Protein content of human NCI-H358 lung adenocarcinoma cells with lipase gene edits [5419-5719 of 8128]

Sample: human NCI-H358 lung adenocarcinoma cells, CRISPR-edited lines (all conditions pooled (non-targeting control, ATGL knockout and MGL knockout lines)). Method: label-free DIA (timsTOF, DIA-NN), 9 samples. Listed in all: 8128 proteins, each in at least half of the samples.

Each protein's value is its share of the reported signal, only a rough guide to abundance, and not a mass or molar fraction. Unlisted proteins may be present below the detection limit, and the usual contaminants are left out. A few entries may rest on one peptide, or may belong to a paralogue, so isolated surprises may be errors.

| symbol | protein id | share (ppm) | found in |
| --- | --- | --- | --- |
| SUPT3H | O75486 | 16 | 9/9 |
| SP3 | Q02447 | 16 | 9/9 |
| INTS15 | Q96N11 | 16 | 9/9 |
| PSMB9 | P28065 | 16 | 9/9 |
| BCL9 | O00512 | 16 | 9/9 |
| FAM98C | Q17RN3 | 16 | 9/9 |
| PRMT9 | Q6P2P2 | 16 | 9/9 |
| SMIM12 | Q96EX1 | 16 | 9/9 |
| CENPO | Q9BU64 | 16 | 9/9 |
| BTBD2 | Q9BX70 | 16 | 9/9 |
| GTF3C6 | Q969F1 | 16 | 9/9 |
| HDAC4 | P56524 | 16 | 9/9 |
| MAU2 | Q9Y6X3 | 16 | 9/9 |
| CTDSP1 | Q9GZU7 | 16 | 9/9 |
| ALG1 | Q9BT22 | 16 | 9/9 |
| PPP2R2D | Q66LE6 | 16 | 9/9 |
| OTUD7B | Q6GQQ9 | 16 | 9/9 |
| CCNH | P51946 | 16 | 9/9 |
| ZDHHC13 | Q8IUH4 | 16 | 9/9 |
| SCAP | Q12770 | 16 | 9/9 |
| VPS18 | Q9P253 | 16 | 9/9 |
| CXXC1 | Q9P0U4 | 16 | 9/9 |
| SOX2 | P48431 | 16 | 9/9 |
| CORO7 | P57737 | 16 | 9/9 |
| BUB1 | O43683 | 16 | 9/9 |
| GOLGA1 | Q92805 | 16 | 9/9 |
| RAB2B | Q8WUD1 | 16 | 9/9 |
| HIF1AN | Q9NWT6 | 16 | 9/9 |
| PCGF2 | P35227 | 16 | 9/9 |
| TRIM59 | Q8IWR1 | 16 | 9/9 |
| MGA | Q8IWI9 | 16 | 9/9 |
| OAS1 | P00973 | 16 | 9/9 |
| VAMP2 | P63027 | 16 | 9/9 |
| FYCO1 | Q9BQS8 | 16 | 9/9 |
| TEP1 | Q99973 | 16 | 9/9 |
| WAPL | Q7Z5K2 | 16 | 9/9 |
| VEGFA | P15692 | 16 | 9/9 |
| NAPB | Q9H115 | 16 | 9/9 |
| MOB2 | Q70IA6 | 16 | 9/9 |
| UBR3 | Q6ZT12 | 16 | 9/9 |
| NHS | Q6T4R5 | 16 | 9/9 |
| KATNAL1 | Q9BW62 | 16 | 9/9 |
| STARD7 | Q9NQZ5 | 16 | 9/9 |
| MED8 | Q96G25 | 16 | 9/9 |
| CDC45 | O75419 | 16 | 9/9 |
| FRMD8 | Q9BZ67 | 16 | 9/9 |
| MAP9 | Q49MG5 | 16 | 9/9 |
| KIAA1191 | Q96A73 | 16 | 9/9 |
| TSC22D4 | Q9Y3Q8 | 16 | 9/9 |
| GFOD2 | Q3B7J2 | 16 | 9/9 |
| LGALS9 | O00182 | 16 | 9/9 |
| CHST14 | Q8NCH0 | 16 | 9/9 |
| LIPA | P38571 | 16 | 9/9 |
| STIM2 | Q9P246 | 16 | 9/9 |
| PI4KB | Q9UBF8 | 16 | 9/9 |
| ALDH4A1 | P30038 | 16 | 9/9 |
| PPP1R14B | Q96C90 | 16 | 9/9 |
| SERPINB8 | P50452 | 16 | 9/9 |
| LONP2 | Q86WA8 | 16 | 9/9 |
| PRXL2B | Q8TBF2 | 16 | 9/9 |
| UVSSA | Q2YD98 | 16 | 9/9 |
| FOXJ3 | Q9UPW0 | 16 | 9/9 |
| MSRB2 | Q9Y3D2 | 16 | 9/9 |
| ANAPC5 | Q9UJX4 | 16 | 9/9 |
| KCTD10 | Q9H3F6 | 16 | 9/9 |
| GALNT12 | Q8IXK2 | 16 | 9/9 |
| ASB6 | Q9NWX5 | 16 | 9/9 |
| PRKACA | P17612 | 16 | 9/9 |
| PAFAH2 | Q99487 | 16 | 9/9 |
| INO80E | Q8NBZ0 | 16 | 9/9 |
| HS3ST1 | O14792 | 16 | 9/9 |
| ENGASE | Q8NFI3 | 16 | 9/9 |
| E2F6 | O75461 | 16 | 9/9 |
| PAM | P19021 | 16 | 9/9 |
| BCL2L12 | Q9HB09 | 16 | 9/9 |
| NKIRAS2 | Q9NYR9 | 16 | 9/9 |
| C19orf47 | Q8N9M1 | 16 | 9/9 |
| TLE5 | Q08117 | 16 | 9/9 |
| SH3BP2 | P78314 | 16 | 9/9 |
| TVP23B | Q9NYZ1 | 15 | 9/9 |
| LRIF1 | Q5T3J3 | 15 | 9/9 |
| DTL | Q9NZJ0 | 15 | 9/9 |
| ZSCAN18 | Q8TBC5 | 15 | 9/9 |
| LENG8 | Q96PV6 | 15 | 9/9 |
| DPYSL4 | O14531 | 15 | 9/9 |
| GAB1 | Q13480 | 15 | 9/9 |
| TXNDC11 | Q6PKC3 | 15 | 9/9 |
| MROH1 | Q8NDA8 | 15 | 9/9 |
| TSC1 | Q92574 | 15 | 9/9 |
| TSPAN15 | O95858 | 15 | 9/9 |
| UCK1 | Q9HA47 | 15 | 9/9 |
| TBC1D17 | Q9HA65 | 15 | 9/9 |
| FRMD5 | Q7Z6J6 | 15 | 9/9 |
| EPN3 | Q9H201 | 15 | 9/9 |
| B3GNT3 | Q9Y2A9 | 15 | 9/9 |
| H6PD | O95479 | 15 | 9/9 |
| C19orf25 | Q9UFG5 | 15 | 9/9 |
| AP3M2 | P53677 | 15 | 9/9 |
| ZBTB7A | O95365 | 15 | 9/9 |
| UIMC1 | Q96RL1 | 15 | 9/9 |
| DCTN5 | Q9BTE1 | 15 | 9/9 |
| EXOC6 | Q8TAG9 | 15 | 9/9 |
| ECSIT | Q9BQ95 | 15 | 9/9 |
| ATP2B2 | Q01814 | 15 | 9/9 |
| CEMIP | Q8WUJ3 | 15 | 9/9 |
| JMY | Q8N9B5 | 15 | 9/9 |
| EPS8L1 | Q8TE68 | 15 | 9/9 |
| URGCP | Q8TCY9 | 15 | 9/9 |
| HERC2 | O95714 | 15 | 9/9 |
| IL13RA1 | P78552 | 15 | 9/9 |
| RFX3 | P48380 | 15 | 9/9 |
| ZFP36L2 | P47974 | 15 | 9/9 |
| FAM83G | A6ND36 | 15 | 9/9 |
| BRD8 | Q9H0E9 | 15 | 9/9 |
| FBP1 | P09467 | 15 | 9/9 |
| EXPH5 | Q8NEV8 | 15 | 9/9 |
| PISD | Q9UG56 | 15 | 9/9 |
| CCDC59 | Q9P031 | 15 | 9/9 |
| ECD | O95905 | 15 | 9/9 |
| SDHAF3 | Q9NRP4 | 15 | 9/9 |
| SESN2 | P58004 | 15 | 9/9 |
| SLC33A1 | O00400 | 15 | 9/9 |
| RAF1 | P04049 | 15 | 9/9 |
| DENND11 | A4D1U4 | 15 | 9/9 |
| SDE2 | Q6IQ49 | 15 | 9/9 |
| CTDP1 | Q9Y5B0 | 15 | 9/9 |
| SAMD1 | Q6SPF0 | 15 | 9/9 |
| LRCH3 | Q96II8 | 15 | 9/9 |
| NAA40 | Q86UY6 | 15 | 9/9 |
| CEP135 | Q66GS9 | 15 | 9/9 |
| SNX7 | Q9UNH6 | 15 | 9/9 |
| CSNK1E | P49674 | 15 | 9/9 |
| HSPG2 | P98160 | 15 | 9/9 |
| CCDC71L | Q8N9Z2 | 15 | 9/9 |
| FAM90A12 | A8MX19 | 15 | 9/9 |
| WDFY3 | Q8IZQ1 | 15 | 9/9 |
| KDM1B | Q8NB78 | 15 | 9/9 |
| AMOTL2 | Q9Y2J4 | 15 | 9/9 |
| FRA10AC1 | Q70Z53 | 15 | 9/9 |
| TCF25 | Q9BQ70 | 15 | 9/9 |
| NECTIN1 | Q15223 | 15 | 9/9 |
| AGAP3 | Q96P47 | 15 | 9/9 |
| AMMECR1L | Q6DCA0 | 15 | 9/9 |
| YEATS4 | O95619 | 15 | 9/9 |
| CUEDC1 | Q9NWM3 | 15 | 9/9 |
| TAF4 | O00268 | 15 | 9/9 |
| DDI1 | Q8WTU0 | 15 | 9/9 |
| BCKDK | O14874 | 15 | 9/9 |
| CAMK2N1 | Q7Z7J9 | 15 | 9/9 |
| TLK1 | Q9UKI8 | 15 | 9/9 |
| MITD1 | Q8WV92 | 15 | 9/9 |
| TGFBRAP1 | Q8WUH2 | 15 | 9/9 |
| C1orf198 | Q9H425 | 15 | 9/9 |
| PDE4D | Q08499 | 15 | 9/9 |
| HLA-H | P01893 | 15 | 9/9 |
| UBE2E3 | Q969T4 | 15 | 9/9 |
| DNAL4 | O96015 | 15 | 9/9 |
| UBTD2 | Q8WUN7 | 15 | 9/9 |
| MRPL33 | O75394 | 15 | 9/9 |
| SLC25A36 | Q96CQ1 | 15 | 9/9 |
| SAC3D1 | A6NKF1 | 15 | 9/9 |
| MTMR14 | Q8NCE2 | 15 | 9/9 |
| SPART | Q8N0X7 | 15 | 9/9 |
| HS1BP3 | Q53T59 | 15 | 9/9 |
| RNF185 | Q96GF1 | 15 | 9/9 |
| CTNNAL1 | Q9UBT7 | 15 | 9/9 |
| LPIN3 | Q9BQK8 | 15 | 9/9 |
| DCLK1 | O15075 | 15 | 9/9 |
| RUFY2 | Q8WXA3 | 15 | 9/9 |
| CENPE | Q02224 | 15 | 9/9 |
| TAB2 | Q9NYJ8 | 15 | 9/9 |
| DNMT3A | Q9Y6K1 | 15 | 9/9 |
| TADA3 | O75528 | 15 | 9/9 |
| OTULINL | Q9NUU6 | 15 | 9/9 |
| PNPLA2 | Q96AD5 | 15 | 6/9 |
| BPGM | P07738 | 15 | 9/9 |
| RPL36A | P83881 | 15 | 9/9 |
| NPRL3 | Q12980 | 15 | 9/9 |
| KLC3 | Q6P597 | 15 | 9/9 |
| HABP4 | Q5JVS0 | 15 | 9/9 |
| FBXO21 | O94952 | 15 | 9/9 |
| RIOK2 | Q9BVS4 | 15 | 9/9 |
| POLG | P54098 | 15 | 9/9 |
| ENPP4 | Q9Y6X5 | 15 | 9/9 |
| FOXRED2 | Q8IWF2 | 15 | 9/9 |
| CDC25C | P30307 | 15 | 9/9 |
| AGTPBP1 | Q9UPW5 | 15 | 9/9 |
| HAUS8 | Q9BT25 | 15 | 9/9 |
| SRPX2 | O60687 | 15 | 9/9 |
| NFKB2 | Q00653 | 15 | 9/9 |
| PPP2R5A | Q15172 | 15 | 9/9 |
| KCTD5 | Q9NXV2 | 15 | 9/9 |
| CHPF | Q8IZ52 | 15 | 9/9 |
| KAT6A | Q92794 | 15 | 9/9 |
| SLC20A1 | Q8WUM9 | 15 | 9/9 |
| UVRAG | Q9P2Y5 | 15 | 9/9 |
| CLYBL | Q8N0X4 | 15 | 9/9 |
| NSRP1 | Q9H0G5 | 15 | 9/9 |
| MCRIP2 | Q9BUT9 | 15 | 9/9 |
| RPS4Y1 | P22090 | 15 | 9/9 |
| SASS6 | Q6UVJ0 | 15 | 9/9 |
| BET1L | Q9NYM9 | 15 | 9/9 |
| DAP | P51397 | 15 | 9/9 |
| APOL2 | Q9BQE5 | 15 | 9/9 |
| NCAPH2 | Q6IBW4 | 15 | 9/9 |
| IGFBP5 | P24593 | 15 | 9/9 |
| C6orf47 | O95873 | 15 | 9/9 |
| CORO2A | Q92828 | 15 | 9/9 |
| PERP | Q96FX8 | 15 | 9/9 |
| AKTIP | Q9H8T0 | 15 | 9/9 |
| GTF2H4 | Q92759 | 15 | 9/9 |
| KLHL5 | Q96PQ7 | 15 | 9/9 |
| MRTFB | Q9ULH7 | 15 | 9/9 |
| CD274 | Q9NZQ7 | 15 | 9/9 |
| STK35 | Q8TDR2 | 15 | 9/9 |
| WWTR1 | Q9GZV5 | 15 | 9/9 |
| TJP3 | O95049 | 15 | 9/9 |
| PTPRU | Q92729 | 15 | 9/9 |
| ASXL2 | Q76L83 | 15 | 9/9 |
| IFRD1 | O00458 | 15 | 9/9 |
| CMTM6 | Q9NX76 | 15 | 9/9 |
| NCS1 | P62166 | 15 | 9/9 |
| ELF2 | Q15723 | 15 | 9/9 |
| DTNBP1 | Q96EV8 | 15 | 9/9 |
| ATG101 | Q9BSB4 | 15 | 9/9 |
| TRMU | O75648 | 15 | 9/9 |
| CDC42EP2 | O14613 | 15 | 9/9 |
| ACADSB | P45954 | 15 | 9/9 |
| LIN54 | Q6MZP7 | 15 | 9/9 |
| CEP55 | Q53EZ4 | 15 | 9/9 |
| PARP14 | Q460N5 | 15 | 9/9 |
| INIP | Q9NRY2 | 15 | 9/9 |
| TMEM223 | A0PJW6 | 15 | 9/9 |
| PTPRS | Q13332 | 15 | 9/9 |
| IFIT2 | P09913 | 15 | 9/9 |
| FBXO4 | Q9UKT5 | 15 | 9/9 |
| STAT2 | P52630 | 15 | 9/9 |
| MAGEA1 | P43355 | 15 | 9/9 |
| CRTC1 | Q6UUV9 | 15 | 9/9 |
| RGS10 | O43665 | 14 | 9/9 |
| SIAE | Q9HAT2 | 14 | 9/9 |
| DNAL1 | Q4LDG9 | 14 | 9/9 |
| CYREN | Q9BWK5 | 14 | 9/9 |
| AFM | P43652 | 14 | 9/9 |
| CDKN2A | Q8N726 | 14 | 9/9 |
| CLDN7 | O95471 | 14 | 9/9 |
| ARHGAP18 | Q8N392 | 14 | 9/9 |
| CELF2 | O95319 | 14 | 9/9 |
| GTSE1 | Q9NYZ3 | 14 | 9/9 |
| CFH | P08603 | 14 | 9/9 |
| FHIP2A | Q5W0V3 | 14 | 9/9 |
| APEX2 | Q9UBZ4 | 14 | 9/9 |
| GET1 | O00258 | 14 | 9/9 |
| NOS1AP | O75052 | 14 | 8/9 |
| CUTC | Q9NTM9 | 14 | 9/9 |
| TIMM10B | Q9Y5J6 | 14 | 9/9 |
| TARBP1 | Q13395 | 14 | 9/9 |
| CENPP | Q6IPU0 | 14 | 9/9 |
| KANK2 | Q63ZY3 | 14 | 9/9 |
| SMDT1 | Q9H4I9 | 14 | 9/9 |
| ERCC4 | Q92889 | 14 | 9/9 |
| ENOSF1 | Q7L5Y1 | 14 | 9/9 |
| ZNRF2 | Q8NHG8 | 14 | 9/9 |
| DAGLB | Q8NCG7 | 14 | 9/9 |
| ACSF3 | Q4G176 | 14 | 9/9 |
| ZYG11B | Q9C0D3 | 14 | 9/9 |
| NSMCE1 | Q8WV22 | 14 | 9/9 |
| NARF | Q9UHQ1 | 14 | 9/9 |
| FIG4 | Q92562 | 14 | 9/9 |
| MFSD3 | Q96ES6 | 14 | 9/9 |
| MYL6B | P14649 | 14 | 9/9 |
| SELENON | Q9NZV5 | 14 | 9/9 |
| SPECC1L | Q69YQ0 | 14 | 9/9 |
| ASCC1 | Q8N9N2 | 14 | 9/9 |
| ALKBH1 | Q13686 | 14 | 9/9 |
| TOP3B | O95985 | 14 | 9/9 |
| CEP192 | Q8TEP8 | 14 | 9/9 |
| MED24 | O75448 | 14 | 9/9 |
| UBE2W | Q96B02 | 14 | 9/9 |
| METTL9 | Q9H1A3 | 14 | 9/9 |
| RADX | Q6NSI4 | 14 | 9/9 |
| ENTPD6 | O75354 | 14 | 9/9 |
| KYAT1 | Q16773 | 14 | 9/9 |
| SPATS2 | Q86XZ4 | 14 | 9/9 |
| CCDC88C | Q9P219 | 14 | 9/9 |
| SGCE | O43556 | 14 | 9/9 |
| TIMMDC1 | Q9NPL8 | 14 | 9/9 |
| ZNF280D | Q6N043 | 14 | 9/9 |
| CCNT1 | O60563 | 14 | 9/9 |
| EDRF1 | Q3B7T1 | 14 | 9/9 |
| RAD51AP1 | Q96B01 | 14 | 9/9 |
| GATM | P50440 | 14 | 9/9 |
| PKP4 | Q99569 | 14 | 9/9 |
| TUT1 | Q9H6E5 | 14 | 9/9 |
| PDPK1 | O15530 | 14 | 9/9 |
| ATP13A2 | Q9NQ11 | 14 | 9/9 |
| PRNP | P04156 | 14 | 9/9 |
| ZDHHC18 | Q9NUE0 | 14 | 9/9 |
| LARP1B | Q659C4 | 14 | 9/9 |
| TRPT1 | Q86TN4 | 14 | 9/9 |
| GM2A | P17900 | 14 | 9/9 |